## Bacillus subtilis Acetoin utilization protein AcuA (acuA)

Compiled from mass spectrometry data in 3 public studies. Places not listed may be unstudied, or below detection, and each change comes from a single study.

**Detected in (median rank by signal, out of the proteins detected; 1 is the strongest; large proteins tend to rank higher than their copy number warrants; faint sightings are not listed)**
cultured cells  no. 900 of 1700 (1 study)
pellicle biofilm  no. 1700 of 2500 (1 study)

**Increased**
transition phase vs late exponential phase, wild type [Bacillus subtilis 168 cells grown in LB]: quantified only in WT transition (n=4)
transition phase vs late exponential phase, ymcA deletion [Bacillus subtilis 168 cells grown in LB]: quantified only in ΔymcA transition (n=4)
transition phase vs late exponential phase, (p)ppGpp0 mutant [Bacillus subtilis 168 cells grown in LB]: quantified only in ppGpp0 transition (n=4)